# Neurospora crassa NCU02510, Clathrin heavy chain

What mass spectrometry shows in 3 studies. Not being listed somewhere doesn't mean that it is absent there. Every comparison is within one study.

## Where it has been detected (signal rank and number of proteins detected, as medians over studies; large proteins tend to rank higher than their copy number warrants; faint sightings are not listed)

conidia [no. 41 of 3600 (1 study)]
mycelium [no. 47 of 3600 (1 study)]
cultured cells [no. 190 of 3200 (2 studies, 72 to 310)]